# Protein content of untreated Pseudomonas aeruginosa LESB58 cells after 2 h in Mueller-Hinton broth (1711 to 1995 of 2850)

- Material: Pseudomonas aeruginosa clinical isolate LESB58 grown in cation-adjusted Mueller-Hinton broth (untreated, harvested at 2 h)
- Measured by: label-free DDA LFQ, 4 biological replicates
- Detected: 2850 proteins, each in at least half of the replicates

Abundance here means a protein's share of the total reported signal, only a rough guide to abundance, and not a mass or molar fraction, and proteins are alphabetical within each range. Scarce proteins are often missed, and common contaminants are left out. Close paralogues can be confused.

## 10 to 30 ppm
- ampDh2 N-acetylmuramoyl-L-alanine amidase
- arnC Undecaprenyl-phosphate 4-deoxy-4-formamido-L-arabinose transferase
- aruI Probable 2-ketoarginine decarboxylase AruI
- bdhA 3-hydroxybutyrate dehydrogenase
- betI HTH-type transcriptional regulator BetI
- carR Response regulator protein CarR
- cbrA histidine kinase
- ccmE Cytochrome c-type biogenesis protein CcmE
- ccmF Cytochrome c-type biogenesis protein CcmF
- clpS ATP-dependent Clp protease adapter protein ClpS
- clsA Cardiolipin synthase A
- cmoA Carboxy-S-adenosyl-L-methionine synthase
- cmoB tRNA U34 carboxymethyltransferase
- cobB Hydrogenobyrinate a,c-diamide synthase
- cobQ Cobyric acid synthase
- cpdA Cyclic AMP (cAMP) Phosphodiesterase, CpdA
- cpo Chloroperoxidase
- cysQ 3'(2'),5'-bisphosphate nucleotidase CysQ
- cysZ Sulfate transporter CysZ
- dauA FAD-dependent catabolic D-arginine dehydrogenase DauA
- ddlA D-alanine--D-alanine ligase A
- desT DesT
- dgcP Diguanylate cyclase DgcP
- dgt2 Deoxyguanosinetriphosphate triphosphohydrolase-like protein
- dinG ATP-dependent DNA helicase DinG
- dsbD1 Thiol:disulfide interchange protein DsbD 1
- dsbG Thiol:disulfide interchange protein DsbG
- exsC Transcriptional anti-antiactivator ExsC
- flgK Flagellar hook-associated protein 1
- flhA Flagellar biosynthesis protein FlhA
- fruR Fructose transport system repressor FruR
- ftsI Peptidoglycan D,D-transpeptidase FtsI
- ftsX Cell division protein FtsX
- gcvH1 Glycine cleavage system H protein 1
- glpF Glycerol uptake facilitator protein
- gltR Transcriptional regulatory protein GltR
- glyA2 Serine hydroxymethyltransferase 2
- gntR HTH-type transcriptional regulator GntR
- greB Transcription elongation factor GreB
- gtrS Sensor histidine kinase GtrS
- hisE Phosphoribosyl-ATP pyrophosphatase
- hitA Ferric iron-binding periplasmic protein HitA
- hutC Histidine utilization repressor
- hutG N-formylglutamate deformylase
- ihfB Integration host factor subunit beta
- ispD 2-C-methyl-D-erythritol 4-phosphate cytidylyltransferase
- ispE 4-diphosphocytidyl-2-C-methyl-D-erythritol kinase
- kdpE Two-component response regulator KdpE
- ladS histidine kinase
- ldh Leucine dehydrogenase
- ldhA D-lactate dehydrogenase (Fermentative)
- lecB Fucose-binding lectin PA-IIL
- leuC 3-isopropylmalate dehydratase large subunit
- lgt Phosphatidylglycerol--prolipoprotein diacylglyceryl transferase
- lipB Octanoyltransferase
- lldD L-lactate dehydrogenase
- lptA 1-acyl-sn-glycerol-3-phosphate acyltransferase
- lpxL Lipid A biosynthesis acyltransferase
- lrp Leucine-responsive regulatory protein
- lysP Lysine-specific permease
- mexT Transcriptional regulator MexT
- mifR MifR
- mnmE tRNA modification GTPase MnmE
- moaD Molybdopterin synthase sulfur carrier subunit
- moeB Molybdopterin-synthase adenylyltransferase
- mtnB Methylthioribulose-1-phosphate dehydratase
- murI Glutamate racemase
- mutM Formamidopyrimidine-DNA glycosylase
- mvfR Multiple virulence factor regulator MvfR
- nalC NalC
- nfxB HTH-type transcriptional regulator NfxB
- nirQ Denitrification regulatory protein NirQ
- nth Endonuclease III
- ntrC DNA-binding transcriptional regulator NtrC
- nuoH NADH-quinone oxidoreductase subunit H
- opdP Glycine-glutamate dipeptide porin OpdP
- PA0015 TPR repeat-containing protein PA0015
- PA0065 5'-nucleotidase
- PA0071 Sulfatase-modifying factor enzyme-like domain-containing protein
- PA0118 2-hydroxychromene-2-carboxylate isomerase
- PA0128 Protein YjdM
- PA0156 Probable Resistance-Nodulation-Cell Division (RND) efflux membrane fusion protein
- PA0285 cyclic-guanylate-specific phosphodiesterase
- PA0345 DUF2868 domain-containing protein
- PA0359 Multidrug transporter
- PA0365 Twin-arginine translocation pathway signal protein
- PA0367 Probable transcriptional regulator
- PA0386 Heme chaperone HemW
- PA0389 Methionine biosynthesis protein MetW
- PA0392 Uncharacterized protein PA0392
- PA0436 Probable transcriptional regulator
- PA0467 GST N-terminal domain-containing protein
- PA0473 Probable glutathione S-transferase
- PA0496 Carboxyltransferase domain-containing protein
- PA0507 3-methylmercaptopropionyl-CoA dehydrogenase
- PA0510 uroporphyrinogen-III C-methyltransferase
- PA0541 Cytochrome c
- PA0578 GatB/YqeY domain-containing protein
- PA0625 Phage tail tape measure protein
- PA0653 OsmC family protein
- PA0664 Polymer-forming cytoskeletal protein
- PA0715 RNA-directed DNA polymerase
- PA0747 methylmalonate-semialdehyde dehydrogenase (CoA acylating)
- PA0805 DUF3509 domain-containing protein
- PA0853 Probable oxidoreductase
- PA1043 Collagen-like protein
- PA1075 DUF2288 domain-containing protein
- PA1093 Flagellar protein FlaG
- PA1116 S1 motif domain-containing protein
- PA1128 Probable transcriptional regulator
- PA1287 Glutathione peroxidase
- PA1365 Probable siderophore receptor
- PA1429 Probable cation-transporting P-type ATPase
- PA1462 Probable plasmid partitioning protein
- PA1516 2-oxo-4-hydroxy-4-carboxy-5-ureidoimidazoline decarboxylase
- PA1517 NodB homology domain-containing protein
- PA1526 Probable transcriptional regulator
- PA1615 Probable lipase
- PA1618 Putative esterase PA1618
- PA1640 PNPLA domain-containing protein
- PA1700 Type III secretion chaperone SycN
- PA1733 Peptidase
- PA1788 DUF1289 domain-containing protein
- PA1829 Aminoglycoside phosphotransferase domain-containing protein
- PA1831 Histidine phosphatase family protein
- PA1840 DUF1883 domain-containing protein
- PA1841 YbaK/aminoacyl-tRNA synthetase-associated domain-containing protein
- PA1889 Uncharacterized protein
- PA1926 YcaO domain-containing protein
- PA2033 FAD-binding FR-type domain-containing protein
- PA2114 Probable major facilitator superfamily (MFS) transporter
- PA2352 Probable glycerophosphoryl diester phosphodiesterase
- PA2379 Probable oxidoreductase
- PA2448 Amidohydrolase 3 domain-containing protein
- PA2449 HTH-type transcriptional regulatory protein TyrR
- PA2453 Lipoprotein YgdI/YgdR-like SH3-like domain-containing protein
- PA2504 Immunity protein Imm33 domain-containing protein
- PA2528 Probable Resistance-Nodulation-Cell Division (RND) efflux membrane fusion protein
- PA2551 Probable transcriptional regulator
- PA2555 Probable AMP-binding enzyme
- PA2588 Probable transcriptional regulator
- PA2608 Sulfurtransferase
- PA2631 Probable acetyl transferase
- PA2666 6-carboxy-5,6,7,8-tetrahydropterin synthase
- PA2679 Methyltransferase type 11 domain-containing protein
- PA2683 Probable serine/threonine dehydratase, degradative
- PA2691 FAD/NAD(P)-binding domain-containing protein
- PA2725 Probable chaperone
- PA2728 Uncharacterized protein
- PA2797 STAS domain-containing protein
- PA2927 Alpha/beta hydrolase
- PA2974 Probable hydrolase
- PA2982 Biopolymer transporter ExbD
- PA3023 Probable lipid kinase YegS-like
- PA3026 FAD-binding PCMH-type domain-containing protein
- PA3052 Uncharacterized protein
- PA3084 DUF2797 domain-containing protein
- PA3093 CN hydrolase domain-containing protein
- PA3094 Probable transcriptional regulator
- PA3106 Uncharacterized oxidoreductase PA3106
- PA3185 Putative glucose-6-phosphate 1-epimerase
- PA3189 Probable permease of ABC sugar transporter
- PA3199 YrdC-like domain-containing protein
- PA3285 Probable sigma-70 factor, ECF subfamily
- PA3402 Multidrug resistance protein MdtA-like barrel-sandwich hybrid domain-containing protein
- PA3460 Probable acetyltransferase
- PA3461 Osmoprotectant NAGGN system M42 family peptidase
- PA3465 Major facilitator superfamily (MFS) profile domain-containing protein
- PA3496 Leucyl-tRNA synthetase
- PA3566 ABM domain-containing protein
- PA3580 Cys-tRNA(Pro)/Cys-tRNA(Cys) deacylase
- PA3623 Lipoprotein NlpD/LppB homolog
- PA3628 S-formylglutathione hydrolase
- PA3632 UPF0033 domain-containing protein
- PA3669 DUF4340 domain-containing protein
- PA3678 Probable transcriptional regulator
- PA3690 P-type Zn(2+) transporter
- PA3726 YaeQ family protein
- PA3787 M23 family metallopeptidase
- PA3793 DUF5629 domain-containing protein
- PA3796 DUF937 domain-containing protein
- PA3808 Uncharacterized protein PA3808
- PA3827 LPS export ABC transporter permease LptG
- PA3852 GST N-terminal domain-containing protein
- PA3896 Probable 2-hydroxyacid dehydrogenase
- PA3919 PIN domain-containing protein
- PA3923 DUF1302 domain-containing protein
- PA3924 Probable medium-chain acyl-CoA ligase
- PA3958 Endonuclease/exonuclease/phosphatase domain-containing protein
- PA3979 DUF1820 family protein
- PA4012 Lon N-terminal domain-containing protein
- PA4029 VTT domain-containing protein
- PA4035 FecR protein domain-containing protein
- PA4069 dTDP-4-dehydrorhamnose reductase
- PA4155 Luciferase-like domain-containing protein
- PA4218 Probable transporter
- PA4222 Probable ATP-binding component of ABC transporter
- PA4233 Probable major facilitator superfamily (MFS) transporter
- PA4286 BPL/LPL catalytic domain-containing protein
- PA4308 AAA+ ATPase domain-containing protein
- PA4358 Ferrous iron transport protein B
- PA4361 Probable oxidoreductase
- PA4381 Probable two-component response regulator
- PA4390 Peptide chain release factor RF-3
- PA4452 STAS domain-containing protein
- PA4506 ABC-type dipeptide transporter
- PA4582 Band 7 domain-containing protein
- PA4618 XdhC family protein
- PA4631 NAD-dependent epimerase/dehydratase domain-containing protein
- PA4679 Protein TonB
- PA4705 Haem-binding uptake Tiki superfamily ChaN domain-containing protein
- PA4786 Probable short-chain dehydrogenase
- PA4787 Probable transcriptional regulator
- PA4794 N-acetyltransferase domain-containing protein
- PA4827 Arylamine N-acetyltransferase
- PA4873 Probable heat-shock protein
- PA4955 HDOD domain-containing protein
- PA5002 Uncharacterized protein
- PA5074 Probable ATP-binding component of ABC transporter
- PA5075 Putative glutamine transport system permease protein GlnP
- PA5113 DUF3999 domain-containing protein
- PA5136 Exo-alpha-sialidase
- PA5138 Solute-binding protein family 3/N-terminal domain-containing protein
- PA5152 Probable ATP-binding component of ABC transporter
- PA5153 Amino acid (Lysine/arginine/ornithine/histidine/octopine) ABC transporter periplasmic binding protein
- PA5187 3-methylmercaptopropionyl-CoA dehydrogenase
- PA5210 Probable secretion pathway ATPase
- PA5226 TIGR02449 family protein
- PA5305 DUF1318 domain-containing protein
- PA5333 DUF4870 domain-containing protein
- PA5346 HDOD domain-containing protein
- PA5428 Probable transcriptional regulator
- PA5433 N-acetyltransferase domain-containing protein
- PA5475 Acetyltransferase PA5475
- PA5494 DUF2782 domain-containing protein
- PA5506 HTH rpiR-type domain-containing protein
- PA5529 Probable sodium/proton antiporter
- pabB aminodeoxychorismate synthase
- parS histidine kinase
- pbpA Peptidoglycan D,D-transpeptidase MrdA
- pcaR Transcriptional regulator PcaR
- pchA Salicylate biosynthesis isochorismate synthase
- pdxB Erythronate-4-phosphate dehydrogenase
- pdxY Pyridoxal kinase PdxY
- phhR HTH-type transcriptional regulatory protein TyrR
- phoP Two-component response regulator PhoP
- pilI Protein PilI
- pilZ Type 4 fimbrial biogenesis protein PilZ
- piuC PKHD-type hydroxylase PiuC
- pscL Type 3 secretion system stator protein
- pslF PslF
- pstS Phosphate-binding protein PstS
- pth Peptidyl-tRNA hydrolase
- pvdH L-2,4-diaminobutyrate:2-ketoglutarate 4-aminotransferase, PvdH
- recB RecBCD enzyme subunit RecB
- recC RecBCD enzyme subunit RecC
- recJ Single-stranded-DNA-specific exonuclease RecJ
- recN DNA repair protein RecN
- recR Recombination protein RecR
- rimK Probable alpha-L-glutamate ligase
- rlmH Ribosomal RNA large subunit methyltransferase H
- rlpA Endolytic peptidoglycan transglycosylase RlpA
- rnpA Ribonuclease P protein component
- rtcR Transcriptional regulator RtcR
- sdhD Succinate dehydrogenase hydrophobic membrane anchor subunit
- selA L-seryl-tRNA(Sec) selenium transferase
- selU tRNA 2-selenouridine synthase
- sstT Serine/threonine transporter SstT
- thrB Homoserine kinase
- tonB Protein TonB
- tonB3 TonB3
- tpbB Diguanylate cyclase TpbB
- trmD tRNA (guanine-N(1)-)-methyltransferase
- tse4 Toxin protein Tse4
- UPI00000BF321
- UPI00006D864A
- UPI000188FAC8
- UPI000188FCAD
- UPI0003D5FC5E
- ureC Urease subunit alpha
- waaA 3-deoxy-D-manno-octulosonic acid transferase
- waaC Lipopolysaccharide heptosyltransferase 1
- wapR Alpha-1,3-rhamnosyltransferase WapR
- xcpY Type II secretion system protein L
- yacG DNA gyrase inhibitor YacG